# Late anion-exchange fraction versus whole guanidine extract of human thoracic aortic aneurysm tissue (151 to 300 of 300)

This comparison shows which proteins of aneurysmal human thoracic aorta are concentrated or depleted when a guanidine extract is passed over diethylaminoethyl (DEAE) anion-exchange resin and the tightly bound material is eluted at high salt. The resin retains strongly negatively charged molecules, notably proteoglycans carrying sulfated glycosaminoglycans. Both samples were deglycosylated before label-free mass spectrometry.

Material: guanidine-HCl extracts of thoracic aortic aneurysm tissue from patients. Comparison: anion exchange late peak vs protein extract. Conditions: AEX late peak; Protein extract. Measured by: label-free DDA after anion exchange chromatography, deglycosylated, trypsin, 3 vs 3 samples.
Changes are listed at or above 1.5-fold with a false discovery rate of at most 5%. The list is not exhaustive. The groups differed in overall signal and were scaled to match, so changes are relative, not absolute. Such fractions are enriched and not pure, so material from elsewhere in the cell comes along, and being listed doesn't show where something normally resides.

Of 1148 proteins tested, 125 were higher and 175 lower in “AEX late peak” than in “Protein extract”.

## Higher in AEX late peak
- TLN2 Talin-2 | 2.5-fold, 3/3 agree, q=0.02
- PRKAR2A cAMP-dependent protein kinase type II-alpha regulatory subunit | 2.5-fold, 3/3 agree, q=0.008
- COPG1 Coatomer subunit gamma-1 | 2.4-fold, 3/3 agree, q=0.02
- UTRN Utrophin | 2.4-fold, 3/3 agree, q=0.01
- C4A Complement C4-A | 2.4-fold, 3/3 agree, q=0.003
- NAP1L1 Nucleosome assembly protein 1-like 1 | 2.4-fold, 3/3 agree, q=0.02
- EMILIN1 EMILIN-1 | 2.4-fold, 3/3 agree, q=0.009
- NID2 Nidogen-2 | 2.4-fold, 3/3 agree, q=0.01
- DES Desmin | 2.4-fold, 3/3 agree, q=0.01
- F13A1 Coagulation factor XIII A chain | 2.3-fold, 3/3 agree, q=0.02
- FBLN5 Fibulin-5 | 2.3-fold, 3/3 agree, q=0.002
- ASPH Aspartyl/asparaginyl beta-hydroxylase | 2.3-fold, 3/3 agree, q=0.04
- CLU Clusterin | 2.3-fold, 3/3 agree, q=0.002
- SERPINB6 Serpin B6 | 2.3-fold, 3/3 agree, q=0.03
- PSMD2 26S proteasome non-ATPase regulatory subunit 2 | 2.3-fold, 3/3 agree, q=0.02
- CP Ceruloplasmin | 2.2-fold, 3/3 agree, q=0.005
- HSP90B1 Endoplasmin | 2.2-fold, 3/3 agree, q=0.003
- SPTAN1 Spectrin alpha chain, non-erythrocytic 1 | 2.2-fold, 3/3 agree, q=0.003
- AP2B1 AP-2 complex subunit beta | 2.2-fold, 3/3 agree, q=0.02
- PROS1 Vitamin K-dependent protein S | 2.2-fold, 3/3 agree, q=0.04
- HSP90AA1 Heat shock protein HSP 90-alpha | 2.2-fold, 3/3 agree, q=0.003
- COMP Cartilage oligomeric matrix protein | 2.1-fold, 3/3 agree, q=0.03
- VTN Vitronectin | 2.1-fold, 3/3 agree, q=0.003
- TUBB8 Tubulin beta-8 chain | 2.1-fold, 3/3 agree, q=0.01
- PURA Transcriptional activator protein Pur-alpha | 2.1-fold, 3/3 agree, q=0.02
- MYOF Myoferlin | 2.1-fold, 3/3 agree, q=0.05
- ARHGAP1 Rho GTPase-activating protein 1 | 2.1-fold, 3/3 agree, q=0.02
- VPS35 Vacuolar protein sorting-associated protein 35 | 2-fold, 3/3 agree, q=0.02
- ENO2 Gamma-enolase | 2-fold, 3/3 agree, q=0.04
- USP5 Ubiquitin carboxyl-terminal hydrolase 5 | 2-fold, 3/3 agree, q=0.04
- FBN1 Fibrillin-1 | 2-fold, 3/3 agree, q=0.03
- PPP2R1A Serine/threonine-protein phosphatase 2A 65 kDa regulatory subunit A alpha isoform | 2-fold, 3/3 agree, q=0.02
- MYLK Myosin light chain kinase, smooth muscle | 2-fold, 3/3 agree, q=0.007
- LRP1 Prolow-density lipoprotein receptor-related protein 1 | 2-fold, 3/3 agree, q=0.007
- PLTP Phospholipid transfer protein | 1.9-fold, 3/3 agree, q=0.02
- CPXM2 Inactive carboxypeptidase-like protein X2 | 1.9-fold, 3/3 agree, q=0.02
- RPSA/RPSA2 Small ribosomal subunit protein uS2 | 1.9-fold, 3/3 agree, q=0.05
- LTBP1 Latent-transforming growth factor beta-binding protein 1 | 1.9-fold, 3/3 agree, q=0.02
- TUBB Tubulin beta chain | 1.9-fold, 3/3 agree, q=0.01
- C3 Complement C3 | 1.8-fold, 3/3 agree, q=0.007
- CAVIN1 Caveolae-associated protein 1 | 1.8-fold, 3/3 agree, q=0.04
- FLNA Filamin-A | 1.8-fold, 3/3 agree, q=0.03
- A2M Alpha-2-macroglobulin | 1.8-fold, 3/3 agree, q=0.01
- YWHAE 14-3-3 protein epsilon | 1.8-fold, 3/3 agree, q=0.04
- FN1 Fibronectin | 1.8-fold, 3/3 agree, q=0.02
- GDI1 Rab GDP dissociation inhibitor alpha | 1.8-fold, 3/3 agree, q=0.02
- RNH1 Ribonuclease inhibitor | 1.8-fold, 3/3 agree, q=0.02
- YWHAQ 14-3-3 protein theta | 1.7-fold, 3/3 agree, q=0.03
- CD109 CD109 antigen | 1.7-fold, 3/3 agree, q=0.04
- UBA1 Ubiquitin-like modifier-activating enzyme 1 | 1.7-fold, 3/3 agree, q=0.02
- ITGA8 Integrin alpha-8 | 1.7-fold, 3/3 agree, q=0.05
- APCS Serum amyloid P-component | 1.7-fold, 3/3 agree, q=0.02
- CRYAB Alpha-crystallin B chain | 1.7-fold, 3/3 agree, q=0.02
- YWHAB 14-3-3 protein beta/alpha | 1.7-fold, 3/3 agree, q=0.04
- DMD Dystrophin | 1.7-fold, 3/3 agree, q=0.05
- IQGAP1 Ras GTPase-activating-like protein IQGAP1 | 1.6-fold, 3/3 agree, q=0.05
- TUBB4B Tubulin beta-4B chain | 1.6-fold, 3/3 agree, q=0.02
- HSP90AB1/HSP90AB3P Heat shock protein HSP 90-beta | 1.6-fold, 3/3 agree, q=0.03
- ITIH2 Inter-alpha-trypsin inhibitor heavy chain H2 | 1.6-fold, 3/3 agree, q=0.04
- TUBA1B Tubulin alpha-1B chain | 1.6-fold, 3/3 agree, q=0.02
- ITGA7 Integrin alpha-7 | 1.6-fold, 3/3 agree, q=0.05
- YWHAZ 14-3-3 protein zeta/delta | 1.5-fold, 3/3 agree, q=0.04
- MFAP4 Microfibril-associated glycoprotein 4 | 1.5-fold, 3/3 agree, q=0.02

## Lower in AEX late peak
- PCOLCE Procollagen C-endopeptidase enhancer 1 | 4.4-fold, 3/3 agree, q=0.001
- TPD52L2 Tumor protein D54 | 4.4-fold, 2/2 agree, q=0.03
- SORBS3 Vinexin | 4.4-fold, 3/3 agree, q=0.008
- PDIA3 Protein disulfide-isomerase A3 | 4.4-fold, 3/3 agree, q=0.0005
- HNRNPA1/HNRNPA1L2 Heterogeneous nuclear ribonucleoprotein A1 | 4.4-fold, 3/3 agree, q=0.01
- UBE2L3/UBE2L5 Ubiquitin-conjugating enzyme E2 L3 | 4.4-fold, 3/3 agree, q=0.03
- PPIB Peptidyl-prolyl cis-trans isomerase B | 4.3-fold, 3/3 agree, q=0.01
- UCHL1 Ubiquitin carboxyl-terminal hydrolase isozyme L1 | 4.2-fold, 3/3 agree, q=0.003
- LOXL1 Lysyl oxidase homolog 1 | 4.2-fold, 3/3 agree, q=0.003
- KNG1 Kininogen-1 | 4.1-fold, 3/3 agree, q=0.002
- PRDX1 Peroxiredoxin-1 | 4.1-fold, 3/3 agree, q=0.0005
- MYH11 Myosin-11 | 4.1-fold, 3/3 agree, q=0.007
- COL6A3 Collagen alpha-3(VI) chain | 4-fold, 3/3 agree, q=0.0007
- APOA1 Apolipoprotein A-I | 4-fold, 3/3 agree, q=0.004
- DDT/DDTL D-dopachrome decarboxylase | 4-fold, 2/2 agree, q=0.05
- COL6A1 Collagen alpha-1(VI) chain | 4-fold, 3/3 agree, q=0.001
- EIF5A/EIF5AL1/EIF5A2 Eukaryotic translation initiation factor 5A-1 | 3.9-fold, 3/3 agree, q=0.002
- CFL2 Cofilin-2 | 3.9-fold, 3/3 agree, q=0.01
- TAGLN2 Transgelin-2 | 3.8-fold, 3/3 agree, q=0.002
- MYH10 Myosin-10 | 3.8-fold, 3/3 agree, q=0.02
- C6 Complement component C6 | 3.8-fold, 3/3 agree, q=0.02
- ARPC5 Actin-related protein 2/3 complex subunit 5 | 3.7-fold, 3/3 agree, q=0.01
- CNN1 Calponin-1 | 3.7-fold, 3/3 agree, q=0.002
- MYH9 Myosin-9 | 3.7-fold, 3/3 agree, q=0.006
- RANBP2/PPIE E3 SUMO-protein ligase RanBP2 | 3.6-fold, 2/2 agree, q=0.02
- SDHA Succinate dehydrogenase [ubiquinone] flavoprotein subunit, mitochondrial | 3.6-fold, 3/3 agree, q=0.05
- LAMC1 Laminin subunit gamma-1 | 3.6-fold, 3/3 agree, q=0.002
- RPS4X/RPS4Y1 Small ribosomal subunit protein eS4, X isoform | 3.6-fold, 3/3 agree, q=0.01
- CFB Complement factor B | 3.6-fold, 3/3 agree, q=0.002
- APRT Adenine phosphoribosyltransferase | 3.5-fold, 3/3 agree, q=0.03
- ECHS1 Enoyl-CoA hydratase, mitochondrial | 3.5-fold, 3/3 agree, q=0.02
- SUSD2 Sushi domain-containing protein 2 | 3.4-fold, 3/3 agree, q=0.03
- MYO1C Unconventional myosin-Ic | 3.4-fold, 3/3 agree, q=0.003
- PDLIM3 PDZ and LIM domain protein 3 | 3.4-fold, 3/3 agree, q=0.002
- SORBS2 Sorbin and SH3 domain-containing protein 2 | 3.3-fold, 3/3 agree, q=0.05
- PFN1 Profilin-1 | 3.2-fold, 3/3 agree, q=0.008
- PLG Plasminogen | 3.2-fold, 3/3 agree, q=0.005
- SBSPON Somatomedin-B and thrombospondin type-1 domain-containing protein | 3.2-fold, 3/3 agree, q=0.01
- OGDH 2-oxoglutarate dehydrogenase complex component E1 | 3.2-fold, 3/3 agree, q=0.04
- LGALS1 Galectin-1 | 3.1-fold, 3/3 agree, q=0.0007
- HNRNPM Heterogeneous nuclear ribonucleoprotein M | 3.1-fold, 3/3 agree, q=0.03
- TIMP2 Metalloproteinase inhibitor 2 | 3.1-fold, 2/2 agree, q=0.05
- PPIA Peptidyl-prolyl cis-trans isomerase A | 3.1-fold, 3/3 agree, q=0.002
- RPS12 Small ribosomal subunit protein eS12 | 3.1-fold, 3/3 agree, q=0.03
- MGP Matrix Gla protein | 3.1-fold, 3/3 agree, q=0.02
- SLPI Antileukoproteinase | 3-fold, 3/3 agree, q=0.03
- PDLIM1 PDZ and LIM domain protein 1 | 3-fold, 3/3 agree, q=0.002
- SRI Sorcin | 3-fold, 3/3 agree, q=0.05
- CNN2 Calponin-2 | 3-fold, 3/3 agree, q=0.01
- LAMB2 Laminin subunit beta-2 | 3-fold, 3/3 agree, q=0.003
- TTR Transthyretin | 3-fold, 3/3 agree, q=0.008
- CCN5 CCN family member 5 | 2.8-fold, 3/3 agree, q=0.02
- PPA1 Inorganic pyrophosphatase | 2.8-fold, 3/3 agree, q=0.04
- HTRA1 Serine protease HTRA1 | 2.8-fold, 3/3 agree, q=0.003
- CDH13 Cadherin-13 | 2.8-fold, 3/3 agree, q=0.03
- PSMB1 Proteasome subunit beta type-1 | 2.8-fold, 3/3 agree, q=0.04
- MYO1D Unconventional myosin-Id | 2.7-fold, 3/3 agree, q=0.02
- LMNA Prelamin-A/C | 2.7-fold, 3/3 agree, q=0.002
- PRDX6 Peroxiredoxin-6 | 2.7-fold, 3/3 agree, q=0.002
- MDH2 Malate dehydrogenase, mitochondrial | 2.5-fold, 3/3 agree, q=0.03
- DSTN Destrin | 2.5-fold, 3/3 agree, q=0.002
- GRHPR Glyoxylate reductase/hydroxypyruvate reductase | 2.5-fold, 3/3 agree, q=0.03
- SORBS1 Sorbin and SH3 domain-containing protein 1 | 2.3-fold, 3/3 agree, q=0.006
- H2BC13/H2BC9/H2BC15/… Histone H2B type 1-L | 2.3-fold, 3/3 agree, q=0.005
- PRDX2 Peroxiredoxin-2 | 2.3-fold, 3/3 agree, q=0.004
- PCBP1 Poly(rC)-binding protein 1 | 2.3-fold, 3/3 agree, q=0.01
- APOB Apolipoprotein B-100 | 2.3-fold, 3/3 agree, q=0.02
- HBB Hemoglobin subunit beta | 2.2-fold, 3/3 agree, q=0.004
- MDH1 Malate dehydrogenase, cytoplasmic | 2.2-fold, 3/3 agree, q=0.009
- C8G Complement component C8 gamma chain | 2.2-fold, 3/3 agree, q=0.02
- ANXA4 Annexin A4 | 2.2-fold, 3/3 agree, q=0.01
- HSPA9 Stress-70 protein, mitochondrial | 2.1-fold, 3/3 agree, q=0.04
- VCL Vinculin | 2.1-fold, 3/3 agree, q=0.007
- ANXA2/ANXA2P2 Annexin A2 | 2.1-fold, 3/3 agree, q=0.01
- TPI1 Triosephosphate isomerase | 2.1-fold, 3/3 agree, q=0.01
- NME2/NME2P1 Nucleoside diphosphate kinase B | 2-fold, 3/3 agree, q=0.02
- HBD Hemoglobin subunit delta | 2-fold, 3/3 agree, q=0.008
- MYL3/MYL1 Myosin light chain 3 | 1.9-fold, 3/3 agree, q=0.04
- SERPINA1 Alpha-1-antitrypsin | 1.9-fold, 3/3 agree, q=0.008
- ENO1 Alpha-enolase | 1.8-fold, 3/3 agree, q=0.02
- IGKV2-28/IGKV2D-28/IGKV2D-40/… Immunoglobulin kappa variable 2-28 | 1.8-fold, 3/3 agree, q=0.03
- GSN Gelsolin | 1.8-fold, 3/3 agree, q=0.01
- LPP Lipoma-preferred partner | 1.7-fold, 3/3 agree, q=0.02
- HBA1 Hemoglobin subunit alpha | 1.7-fold, 3/3 agree, q=0.02
- S100A4 Protein S100-A4 | 1.7-fold, 3/3 agree, q=0.05
- CALD1 Caldesmon | 1.7-fold, 3/3 agree, q=0.02
- COL18A1 Collagen alpha-1(XVIII) chain | 1.5-fold, 3/3 agree, q=0.04